Chaetomium thermophilum CTHT_0068740 (Putative ABC transporter protein) [G0SH54]

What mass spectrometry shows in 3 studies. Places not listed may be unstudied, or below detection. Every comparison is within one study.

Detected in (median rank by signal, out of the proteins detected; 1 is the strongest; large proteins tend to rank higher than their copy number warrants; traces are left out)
- cultured cells; no. 550 of 5000 (1 study)
- mycelium; no. 970 of 3700 (1 study)

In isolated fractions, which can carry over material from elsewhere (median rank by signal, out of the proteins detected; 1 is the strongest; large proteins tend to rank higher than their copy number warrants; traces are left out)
- cultured cells, high-molecular-weight SEC fractions; no. 450 of 3000 (1 study)